# DNA helicase RecQ (Fjoh_0281) in Flavobacterium johnsoniae

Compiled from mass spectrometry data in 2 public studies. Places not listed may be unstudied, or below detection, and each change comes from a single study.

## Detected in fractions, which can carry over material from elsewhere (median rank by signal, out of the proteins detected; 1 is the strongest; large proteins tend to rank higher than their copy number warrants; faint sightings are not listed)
  cultured cells, soluble fraction: no. 88 of 2400 (1 study)
  cultured cells, membranes: no. 130 of 1800 (1 study)
  cultured cells, outer membrane: no. 500 of 1800 (1 study)